## Skim milk proteome of mid-lactation Holstein cows after five days of severe feed restriction

Mid-lactation Holstein cows had their feed cut to half of their calculated net energy requirement for lactation, and milk collected on the fifth day was compared with milk from the same cows just before restriction. Samples were taken at morning milking before feeding. Severe underfeeding drives cows into negative energy balance, mobilising body reserves and reducing nutrient supply to the udder.

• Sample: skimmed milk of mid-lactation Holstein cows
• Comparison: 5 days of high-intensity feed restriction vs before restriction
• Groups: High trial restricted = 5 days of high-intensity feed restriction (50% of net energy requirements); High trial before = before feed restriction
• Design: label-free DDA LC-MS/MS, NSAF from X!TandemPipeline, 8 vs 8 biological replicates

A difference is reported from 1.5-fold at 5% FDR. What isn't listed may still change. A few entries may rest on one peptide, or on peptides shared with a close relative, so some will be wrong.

Of 176 proteins tested, 15 were higher and 10 lower in “High trial restricted” than in “High trial before”.

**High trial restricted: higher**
Alpha-1B-glycoprotein (A1BG): 3×, 4/4 agree; Complement factor B (CFB): 2.9×, 6/7 agree; Gelsolin (GSN): 2.3×, 7/8 agree; Cofilin-1 (CFL1): 2.2×, 5/5 agree; Fibrinogen beta chain (FGB): 2.1×, 6/8 agree; Serotransferrin (TF): 2.1×, 8/8 agree; Alpha-2-HS-glycoprotein (AHSG): 2×, 8/8 agree; Rab GDP dissociation inhibitor beta (GDI2): 1.9×, 8/8 agree; Histone H4 (P62803): 1.9×, 6/7 agree; Ig-like domain-containing protein (A0A3Q1LSF0): 1.8×, 7/7 agree; Lipopolysaccharide-binding protein (LBP): 1.8×, 5/6 agree; Apolipoprotein A-I (APOA1): 1.7×, 7/8 agree; Fibrinogen alpha chain (FGA): 1.7×, 7/8 agree; Endopin 2C (Q32T06): 1.6×, 8/8 agree; IGK protein (IGK): 1.6×, 8/8 agree.

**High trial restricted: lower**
Uncharacterized protein (LIPG): 3.7×, 8/8 agree; Enterotoxin-binding glycoprotein PP20K (Q9TRB9): 2×, 7/8 agree; Alpha-S2-casein (CSN1S2): 1.9×, 8/8 agree; Lipoprotein lipase (LPL): 1.7×, 8/8 agree; Major allergen beta-lactoglobulin (B5B0D4): 1.7×, 8/8 agree; Sodium-dependent phosphate transport protein 2B (SLC34A2): 1.7×, 8/8 agree; Uncharacterized protein (PAEP): 1.6×, 8/8 agree; Ribonuclease 4 (RNASE4): 1.5×, 8/8 agree; Platelet glycoprotein 4 (CD36): 1.5×, 7/8 agree.
Beta-casein (CSN2): 1.5×, 7/8 agree.

Proteins that normally come from blood plasma, such as alpha-1B-glycoprotein, complement factor B, fibrinogen chains, serotransferrin, fetuin-A and apolipoprotein A-I, are more abundant in milk during restriction, consistent with a leakier barrier between blood and milk. Major milk proteins synthesised by the gland (alpha-S2-casein, beta-casein, beta-lactoglobulin, PP20K) fall, as do lipoprotein lipase and CD36, which are involved in lipid uptake. Because each cow serves as its own control, the comparison also spans a few days of lactation.